== TCEAL6 – Transcription elongation factor A like 6, Macaca mulatta ==

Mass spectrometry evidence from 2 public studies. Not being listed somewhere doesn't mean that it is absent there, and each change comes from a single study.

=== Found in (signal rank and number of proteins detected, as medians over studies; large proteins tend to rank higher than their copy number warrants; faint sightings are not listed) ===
  pituitary gland | #930 of 7200 (1 study)
  frontal pole | #2000 of 6000 (1 study)
  supramarginal gyrus | #2100 of 6200 (1 study)
  superior temporal gyrus | #2100 of 6000 (1 study)
  hypothalamus | #2600 of 6100 (1 study)

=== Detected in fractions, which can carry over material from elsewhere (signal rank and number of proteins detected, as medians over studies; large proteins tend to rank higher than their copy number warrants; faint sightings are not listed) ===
  prefrontal cortex, heat-stable fraction | #170 of 1200 (1 study)